Kinetoplast DNA-associated protein (TCDM_06077), Trypanosoma cruzi

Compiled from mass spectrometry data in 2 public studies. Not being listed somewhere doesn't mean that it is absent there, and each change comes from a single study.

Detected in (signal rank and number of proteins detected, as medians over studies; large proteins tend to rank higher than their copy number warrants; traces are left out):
- cultured cells; no. 430 of 3400 (2 studies, 200 to 660)
- cultured cells (Trypanosoma cruzi with Rattus norvegicus); no. 460 of 3100 (1 study)

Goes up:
- amastigotes vs epimastigotes — Trypanosoma cruzi Sylvio X10 amastigotes purified from infected H9-C2 cardiomyocyte cultures vs Trypanosoma cruzi Sylvio X10 epimastigotes from axenic culture — 1.4-fold (n=4)

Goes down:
- metacyclic trypomastigotes vs epimastigotes — Trypanosoma cruzi Sylvio X10 metacyclic trypomastigotes purified from culture vs Trypanosoma cruzi Sylvio X10 epimastigotes from axenic culture — 1.8-fold (n=4)
- cell-derived trypomastigotes vs epimastigotes — Trypanosoma cruzi Sylvio X10 cell culture-derived trypomastigotes from infected H9-C2 cardiomyocyte cultures vs Trypanosoma cruzi Sylvio X10 epimastigotes from axenic culture — 1.4-fold (n=4)